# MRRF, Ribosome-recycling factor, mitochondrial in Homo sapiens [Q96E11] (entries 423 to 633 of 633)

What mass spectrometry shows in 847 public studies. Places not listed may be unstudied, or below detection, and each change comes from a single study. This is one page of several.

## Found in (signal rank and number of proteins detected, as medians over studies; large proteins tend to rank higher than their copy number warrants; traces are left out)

NALM-6 cells; #3700 of 8100 (1 study)
urothelial tumor cells; #2500 of 3700 (1 study)
KG-1a cells; #3200 of 6000 (1 study)
urothelial tumoroids; #2600 of 3800 (1 study)
right atrial appendage; #2600 of 3900 (1 study)
cancer-associated fibroblasts; #3400 of 6700 (2 studies, 3100 to 3800)
midbrain organoids; #3300 of 6300 (1 study)
N/TERT keratinocytes; #2900 of 4700 (1 study)
liver; #3300 of 6000 (5 studies, 1900 to 3800)
ovarian tumor; #3600 of 7300 (3 studies, 3600 to 4200)
Burkitt lymphoma tumor; #2900 of 4900 (1 study)
CaOV3 cells; #3000 of 5000 (1 study)
CD34+ hematopoietic stem/progenitor cells; #3500 of 7000 (1 study)
U1 cells (Homo sapiens with Human immunodeficiency virus 1); #3400 of 6400 (1 study)
iPSC-derived cardiomyocyte differentiation culture; #2800 of 4400 (1 study)
skull bone marrow; #2800 of 4300 (1 study)
mature monocyte-derived dendritic cells (Homo sapiens with human herpesvirus 2); #2600 of 3800 (1 study)
endothelial cells; #2800 of 4300 (1 study)
peripheral blood leukemia cells; #3200 of 5600 (3 studies, 3000 to 3300)
melanoma; #3700 of 7300 (3 studies, 2100 to 3900)
AML blasts; #3300 of 5800 (2 studies, 3000 to 3500)
BEAS-2B cells; #3100 of 5200 (2 studies, 1600 to 4600)
pancreatic neuroendocrine neoplasm; #3600 of 7000 (1 study)
HEL92.1.7 cells; #3300 of 5800 (1 study)
MCF7 and T47D cells; #3700 of 7400 (1 study)
THP-1 macrophages (Homo sapiens with Vaccinia virus); #3700 of 7200 (1 study)
monocyte-derived mature dendritic cells (Homo sapiens with Human alphaherpesvirus 2); #2700 of 3900 (1 study)
K029A cells; #3500 of 6600 (1 study)
LM2 cells; #3700 of 7100 (1 study)
pancreatic tumor; #4000 of 8200 (2 studies, 3600 to 4400)
AGS cells; #3200 of 5300 (3 studies, 1500 to 3300)
hTERT RPE-1 cells; #3900 of 7800 (2 studies, 3800 to 3900)
vertebra; #3300 of 5700 (1 study)
MM6 cells; #3400 of 5900 (1 study)
hippocampus; #2800 of 4100 (1 study)
TEX cells; #3600 of 6800 (1 study)
iPSC-derived neural cells; #4000 of 8300 (1 study)
temporal artery; #2900 of 4200 (1 study)
foreskin fibroblasts; #3800 of 7200 (1 study)
Flp-In 293 cells; #3900 of 7700 (1 study)
cerebral organoids; #3600 of 6500 (4 studies, 2000 to 3900)
A1847 cells; #3000 of 4400 (1 study)
Ewing sarcoma cells; #3800 of 7300 (1 study)
DKFZ-BT66 cells; #3400 of 5700 (1 study)
NCI-H929 cells; #4200 of 8500 (1 study)
JJN-3 cells; #4100 of 8400 (1 study)
iPSC-derived astrocytes; #3700 of 6800 (3 studies, 2200 to 4500)
KBM-7 cells; #3900 of 7500 (1 study)
induced neurons; #4000 of 7600 (3 studies, 2500 to 5100)
urinary bladder; #3100 of 4600 (1 study)
UT-7 cells; #3500 of 5900 (1 study)
hESC-derived organoids; #3900 of 7200 (1 study)
liver sinusoidal endothelial cells; #3800 of 6800 (1 study)
metastatic pancreatic ductal adenocarcinoma tumor; #3900 of 7000 (1 study)
A549-ACE2 cells (Homo sapiens with Severe acute respiratory syndrome-related coronavirus); #3500 of 5700 (1 study)
high-grade glioma; #3100 of 4600 (1 study)
mesenchymal stem cells; #3900 of 6900 (2 studies, 3400 to 4300)
exocrine pancreas parenchyma; #3600 of 5900 (1 study)
skull; #3400 of 5100 (1 study)
TT cells; #4300 of 8100 (1 study)
Mono-Mac-6 cells; #3700 of 6000 (1 study)
ME-1 cells; #3700 of 5800 (1 study)
NCI-H1568 cells; #4100 of 7200 (1 study)
white matter; #4000 of 6900 (1 study)
OVCAR-8 cells; #3900 of 6300 (2 studies, 3800 to 4000)
substantia nigra; #3600 of 5200 (1 study)
sperm; #4100 of 6800 (2 studies, 3300 to 4800)
cancer cell lines; #4100 of 6900 (2 studies, 3200 to 5000)
pelvis; #3700 of 5400 (1 study)
IGROV1 cells; #3600 of 5200 (1 study)
MRC-5 cells; #3800 of 5900 (1 study)
PL-21 cells; #3800 of 5700 (1 study)
hepatic stellate cells; #4000 of 6400 (1 study)
iPSC-derived retinal pigment epithelium; #4500 of 7600 (1 study)
embryoid bodies; #4400 of 7200 (1 study)
HFFF-TERT fibroblasts (Homo sapiens with Human betaherpesvirus 5); #4300 of 7000 (2 studies, 3900 to 4800)
MRC-5 cells (Homo sapiens with Simian adenovirus Y25 with Severe acute respiratory syndrome coronavirus 2); #4000 of 5900 (1 study)
iPSC-derived astrocytes (Homo sapiens with JC polyomavirus); #4500 of 7600 (1 study)
cultured breast cell line; #4400 of 6900 (1 study)
VL-17A cells; #4200 of 6100 (1 study)
1BR3-hTERT cells; #4600 of 7400 (1 study)
iPSC-derived neuronal cells; #4800 of 7600 (1 study)
iPSC-derived endothelial cells; #4500 of 6700 (1 study)
fibroblasts (Homo sapiens with Murine respirovirus); #4900 of 7300 (1 study)
head and neck squamous cell carcinoma tumor; #5800 of 9200 (1 study)
D283 Med cells; #6600 of 9600 (1 study)

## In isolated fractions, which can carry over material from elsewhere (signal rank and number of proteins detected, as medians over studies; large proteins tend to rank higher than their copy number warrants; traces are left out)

K562 cells, mitochondria; #340 of 3100 (1 study)
K562 cells, mitochondria soluble fraction; #370 of 2200 (1 study)
HEK293T cells, mitochondria; #450 of 2800 (3 studies, 290 to 790)
HAP1 cells, mitochondria; #540 of 2700 (1 study)
T47D cells, mitochondria; #520 of 2100 (1 study)
HCT116 cells, nucleus; #710 of 3700 (2 studies, 390 to 1000)
HEK293 cells, mitochondria; #750 of 3400 (3 studies, 680 to 780)
HEK293 cells, nucleoplasm; #910 of 4000 (1 study)
IMR-90 cells, soluble fraction; #1300 of 7100 (1 study)
MDA-MB-231 cells, nucleus; #1100 of 4600 (1 study)
glioblastoma cells, mitochondria-associated membranes; #1500 of 7500 (1 study)
PC-3 cells, membranes; #1300 of 4600 (1 study)
metastatic melanoma tissue, extracellular vesicles; #1600 of 6000 (1 study)

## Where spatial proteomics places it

mitochondrion; U2OS cells, NCI-H1975 cells, Flp-In 293 cells, MRC-5 cells, fibroblasts, HFFF2 cells, HEK293 cells, THP-1 cells, iNeurons, A549 cells

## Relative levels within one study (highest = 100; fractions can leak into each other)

T47D cells 100, CAL-51 cells 71, HCC1419 cells 71, SUM149PT cells 69, down to HCC38 cells 47
HCC1937 cells 100, HCC2157 cells 88, SUM185PE cells 81, BT-549 cells 71, down to MDA-MB-453 cells 44
HT-29 cells 100, RKO cells 84, induced pluripotent stem cells 53
HL-60 cells 100, SD-1 cells 91, OCI-AML5 cells 76, SKM-1 cells 76, down to SET-2 cells 22
G-361 cells 100, SH-4 cells 88, SK-MEL-3 cells 62, SK-MEL-1 cells 47, down to RPMI-7951 cells 33
KYSE-270 cells 100, SU.86.86 cells 48, TT cells 19, COR-L24 cells 6
CAL-33 cells 100, SK-N-AS cells 57, HEK293T cells 47, Jurkat cells 37
BLM cells 100, Jurkat cells 68, SK-MEL-2 cells 65, K562 cells 63, down to LPS141 cells 31
Panc 10.05 cells 100, AsPC-1 cells 86, HPAC cells 59, MIA PaCa-2 cells 41, down to PANC-1 cells 29
HLE cells 100, PH5CH-LTm cells 92, HuH-1 cells 82, PH5CH cells 78, down to HLF cells 38
NCI-H1437 cells culture medium 100, NCI-H1975 cells culture medium 80, NCI-H23 cells culture medium 45
fractions of neural stem cells: nucleus 100, whole 46, cytosol 43
NOMO-1 cells 100, K562 cells 72, MOLM-16 cells 27
MCF10A cells 100, BT-549 cells 51, MDA-MB-231 cells 24
fractions of HEK293T cells: whole 100, microsomes 29, REEP5-positive ER membrane vesicles 21
fractions of HEK293T cells: whole 100, SEC61b-positive ER membrane vesicles 62, microsomes 31
fractions of MDA-MB-231 cells: motile vesicles 100, blebbisomes 56, large extracellular vesicles 34, small extracellular vesicles 3

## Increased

6 Gy irradiation (48 h) vs untreated, in PBRM1 knockout cells, in human 1BR3-hTERT immortalized fibroblasts: 1.3× (n=2)
EBV infection (4 days) vs uninfected, in primary B cells isolated from human peripheral blood and cultured: 1.5× (n=3)
EBV infection (7 days) vs uninfected, in primary B cells isolated from human peripheral blood and cultured: 1.3× (n=3)
EBV infection (14 days) vs uninfected, in primary B cells isolated from human peripheral blood and cultured: 1.4× (n=3)
EBV infection (28 days) vs uninfected, in primary B cells isolated from human peripheral blood and cultured: 1.4× (n=3)
rosiglitazone vs solvent control, in adipocytes differentiated in culture from stromal vascular fraction cells of human subcutaneous adipose tissue: 4.3× (n=7)
CSC-enriched spheroids in serum-free 3D culture vs adherent parental cells in serum-containing medium, in human HCT116 colorectal cancer cells: 1.8× (n=3)
narciclasine (24 h) vs DMSO, in human HMC3 microglial cells: 2.1× (n=3)
Torin2 (24 h) vs DMSO, in human HMC3 microglial cells: 1.8× (n=3)
Inflachromene (5 days) vs untreated, in proliferative early-passage human IMR90 lung fibroblasts: 2.4× (n=3)
iPSC 201B7 vs parental dermal fibroblasts, in human induced pluripotent stem cells 201B7 vs human dermal fibroblasts HDF1388 in culture: 2.6× (n=3)
day 60 vs day 5 of maturation, wild type, in human iPSC-derived cardiomyocytes: 2.6× (n=3)
day 60 vs day 5 of maturation, cTnC D65A mutant, in human iPSC-derived cardiomyocytes: 1.7× (n=3)
day 17 of differentiation vs day 0, in human induced pluripotent stem cells differentiated into keratinocytes in culture: 1.5× (n=5)
day 7 of differentiation vs day 0 iPSCs, in human Ff-I01 iPSCs differentiated into hepatocyte-like cells in 2D culture: 1.4× (n=3)
day 17 of differentiation vs day 0 iPSCs, in human Ff-I01 iPSCs differentiated into hepatocyte-like cells in 2D culture: 1.9× (n=2)
hepatocellular carcinoma tumor vs matched adjacent non-tumor tissue, in liver tissue of hepatocellular carcinoma patients: 1.9× (n=8)
tamoxifen-resistant (TAMR) vs parental, both serum-starved and unstimulated, in human MCF7 breast cancer cells: 1.8× (n=3)
tamoxifen-resistant (TAMR) cells with 4-hydroxytamoxifen vs parental cells in normal medium, in human MCF7 breast cancer cells: 1.6× (n=3)
palbociclib (7 days) vs DMSO, in serum-free culture medium of human MDA-MB-231 breast cancer cells: 1.5× (n=3)
radioresistant vs parental (radiosensitive), in human MDA-MB-231 triple-negative breast cancer cells: 1.5× (n=3)
E14 (1 µM, 18 h) vs DMSO, in human MM.1S multiple myeloma cells: 1.6× (n=4)
LPS (100 ng/ml, 4 h) vs unstimulated, in CD14+ monocytes purified from human peripheral blood and cultured 4 h in RPMI with 5% FCS: 12× (n=5)
day 59 duct-like organoids vs day 13 pancreatic progenitors, in pancreatic cells differentiated in vitro from human embryonic stem cell line HUES8: 1.8× (n=3)
long-term zinc treatment vs untreated, in human PC-3 prostate cancer cells: 1.5× (n=3)
MVA infection (12 h) vs mock-infected (12 h), in PMA-differentiated human THP-1 macrophages: 1.4× (n=2)
MVA infection with cytosine arabinoside (12 h) vs mock-infected (12 h), in PMA-differentiated human THP-1 macrophages: 1.3× (n=2)

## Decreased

22Rv1 prostate cancer cells vs benign RWPE-1 cells, both in MEM, in human 22Rv1 prostate cancer cells vs human RWPE-1 benign prostate epithelial cells: 2.1× (n=3)
auranofin vs untreated control, in human A375 melanoma cells: 2.1× (n=3)
NS1 G184R vs NS1 G184 virus (dsRNA-binding mutant, F103/M106 background), in human A549 cells: 1.7× (n=6)
TGS1 knockdown vs control shRNA, in human acute myeloid leukaemia cells: 1.7× (n=3)
BT-549 triple-negative breast cancer cells vs non-tumorigenic MCF-10A cells, in human BT-549 breast cancer cells vs human MCF-10A breast epithelial cells: 1.9× (n=9)
14 days of differentiation (PBS) vs undifferentiated, in human neural stem cells differentiated in culture for 14 days vs human neural stem cells in culture: 1.5× (n=3)
high-irradiance blue light vs dark control, in human HaCaT keratinocytes: quantified only in control (n=3)
MRPS27 knockout vs wild type, in human HEK293 cells: 2.1× (n=4)
MRPS31 knockout vs wild type, in human HEK293 cells: 2.7× (n=4)
COX6B1 knockout vs wild type, in human HEK293 cells: 2.4× (n=3)
ATP5F1B knockout vs wild type, in human HEK293 cells: 1.5× (n=3)
chronic heat stress 39 °C for 4 days vs 37 °C, Hsp90α knockout, in human HEK293T cells: 1.9× (n=3)
chronic heat stress 39 °C for 4 days vs 37 °C, Hsp90β knockout, in human HEK293T cells: 1.7× (n=3)
MLN4924 vs DMSO in cysteine-free medium, in human HEK293T cells: 1.5× (n=4)
induced hepatocytes vs iPSCs, both control, in induced hepatocytes differentiated from human iPSCs in culture vs human induced pluripotent stem cells: 2.2× (n=5)
Ngn2-induced neurons (18 days) vs hiPSCs, in human hiPSC-derived Ngn2-induced neurons vs human hiPSCs: 3.4× (n=2)
day 2 vs day 0 of neuronal differentiation, in H9 human embryonic stem cells differentiating into induced neurons by NGN2 induction: 1.6× (n=2)
day 4 vs day 0 of neuronal differentiation, in H9 human embryonic stem cells differentiating into induced neurons by NGN2 induction: 1.7× (n=2)
day 6 vs day 0 of neuronal differentiation, in H9 human embryonic stem cells differentiating into induced neurons by NGN2 induction: 1.7× (n=2)
day 8 vs day 0 of neuronal differentiation, in H9 human embryonic stem cells differentiating into induced neurons by NGN2 induction: 1.9× (n=2); this study has 2 more such comparisons
day 7 of neuronal induction vs undifferentiated iPSCs, in human iPSC-derived cells carrying doxycycline-inducible NGN2, cultured feeder-free: 1.5× (n=3)
day 14 of neuronal induction vs undifferentiated iPSCs, in human iPSC-derived cells carrying doxycycline-inducible NGN2, cultured feeder-free: 1.5× (n=3)
day 3 of neuronal differentiation vs undifferentiated iPSCs, in human KOLF2.1J iPSCs differentiated into neurons in culture: 1.8× (n=5)
day 7 of neuronal differentiation vs undifferentiated iPSCs, in human KOLF2.1J iPSCs differentiated into neurons in culture: 2.2× (n=5)
day 10 of neuronal differentiation vs undifferentiated iPSCs, in human KOLF2.1J iPSCs differentiated into neurons in culture: 2.1× (n=5)
day 14 of neuronal differentiation vs undifferentiated iPSCs, in human KOLF2.1J iPSCs differentiated into neurons in culture: 2.4× (n=5); this study has 2 more such comparisons
day 5 vs day 0 of doxycycline-induced NGN3 differentiation, in human NGN3-inducible iPSC-derived neurons (NGN3m line) differentiated in culture: 1.5× (n=3)
MYLIP knockdown vs non-targeting control, in lysosomes isolated by Lyso-IP from human K562 CRISPRi cells (total lysosomal extract): 1.4× (n=3)
ATP6V1E1 knockdown vs non-targeting control, in lysosomes isolated by Lyso-IP from human K562 CRISPRi cells (total lysosomal extract): 1.3× (n=3)
day 15 of differentiation vs day 0, wild type, in human LUHMES cells differentiated towards neurons in culture: 3.7× (n=3)
TGF-β1 (10 days) vs untreated, in human MCF10A cells: 1.4× (n=2)
MDA-MB-231 triple-negative breast cancer cells vs non-tumorigenic MCF-10A cells, in human MDA-MB-231 breast cancer cells vs human MCF-10A breast epithelial cells: 4.2× (n=9)
IGF1 supplementation vs none, day 3 of differentiation, in primary human myotubes differentiated in culture from skeletal muscle myoblasts in serum-free medium: 2× (n=4)
day 21 neural stem cells vs day 0 iPSCs, in 3D neural stem cell spheroids derived from human SBAD2 iPSCs by neural induction vs human SBAD2 induced pluripotent stem cells: quantified only in hiPSC D0 (n=5)
5 uM brequinar (7 days) vs DMSO, in human PaTu-8902 pancreatic cancer cells: 1.4× (n=3)
PC3 prostate cancer cells vs benign RWPE-1 cells, both in MEM, in human PC3 prostate cancer cells vs human RWPE-1 benign prostate epithelial cells: 5.7× (n=3)
day 3 vs day 0 of neuronal induction, 2D culture, in human ReNcell neural stem cells differentiated into neurons: 1.5× (n=2)
day 8 vs day 0 of neuronal induction, 2D culture, in human ReNcell neural stem cells differentiated into neurons: 1.7× (n=2)
day 18 vs day 0 of neuronal induction, 2D culture, in human ReNcell neural stem cells differentiated into neurons: 1.7× (n=2)
day 18 vs day 0 of neuronal induction, 3D culture, in human ReNcell neural stem cells differentiated into neurons: 1.3× (n=2)
palbociclib 6 days vs 2 days, in human RPE1 cells arrested in G1 with palbociclib: 1.4× (n=3)
palbociclib alone (enlarged) vs palbociclib plus Torin1 for 6 days, in human RPE1 cells arrested in G1 with palbociclib: 1.4× (n=3)
differentiated vs undifferentiated, wild type, in human SH-SY5Y neuroblastoma cells: 1.9× (n=3)
20 nm ammonium gold nanoparticles (15 µg/mL, 24 h) vs untreated, in undifferentiated human THP-1 monocytic cells: 2× (n=3)
aging vs control, in human WI-38 fibroblast cells: 1.8×

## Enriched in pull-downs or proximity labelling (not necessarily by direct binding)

PHB2-BirA*-Flag pull-down vs BirA*-Flag alone, in streptavidin pull-downs from human cultured cells expressing BirA*-Flag fusions: 3.9× (n=3)
GTPBP8-BirA* vs mitochondrial targeting sequence-BirA* control, in streptavidin pull-downs of biotinylated proteins from mitochondria of human HEK293 Flp-In T-REx cells expressing BirA* fusions: 5.8× (n=3)
GTPBP8 S124A-BirA* vs mitochondrial targeting sequence-BirA* control, in streptavidin pull-downs of biotinylated proteins from mitochondria of human HEK293 Flp-In T-REx cells expressing BirA* fusions: 3.3× (n=3)
AMP-Rlig1 pull-down vs bead control, unstressed cells, in pull-downs with recombinant AMP-Rlig1 from lysates of human HEK293 Rlig1-knockout cells vs pull-downs with beads alone from lysates of human HEK293 Rlig1-knockout cells: 9.3× (n=3)
673A-MA probe pull-down vs DMSO no-probe control, in streptavidin pull-downs from human cells with doxycycline-induced NRAS Q61R expression after 14 days of senescence induction: quantified only in 673A-MA probe (n=4)

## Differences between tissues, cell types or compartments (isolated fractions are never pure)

membrane/organelle fraction vs cytosol, resting cells, in Homo sapiens CD4+ T cells: 3.9× higher (n=3)
cultured fibroblasts vs cultured keratinocytes, in Homo sapiens: 6.2× higher (n=5)
nuclear vs cytoplasmic fraction, mock-infected, in Homo sapiens foreskin fibroblasts: 2.3× lower (n=3)
nuclear fraction vs cytoplasmic fraction, in Homo sapiens HEK293F cells: quantified only in cytoplasm input (n=4)
microsomes vs cell lysate, in human HEK293T cells expressing cleavable epitope-tagged REEP5: 3.5× lower (n=3)
microsomes vs cell lysate, in human HEK293T cells expressing cleavable epitope-tagged SEC61b: 3.3× lower (n=3)
HepG2 cells vs PH5CH hepatocytes, in Homo sapiens: 1.8× lower (n=3)
HT-29 cells vs iPSCs, in Homo sapiens: 1.9× higher (n=3)
neurites vs somata, wild-type ZNF804A, in Homo sapiens iPSC-derived cortical neurons: 1.6× lower (n=5)
KURAMOCHI vs CAOV3 cells, in Homo sapiens: 1.6× lower (n=6)
MoVes vs small EVs, in extracellular vesicles from human MDA-MB-231 breast cancer cells: 31× higher (n=3)
nucleus vs whole cell input, in human neural stem cells: 2.1× higher (n=4)
nucleus vs cytosol, in human neural stem cells: 2× higher (n=4)
ductal organoids vs exocrine tissue, in Homo sapiens: 6× higher (n=2)
PC3 vs 22RV1 cells, both vehicle controls in full medium, in Homo sapiens: 3.2× lower (n=2)
RKO cells vs iPSCs, in Homo sapiens: 1.6× higher (n=3)
whole adipose tissue vs stromal vascular fraction, in Homo sapiens: 1.6× lower (n=7)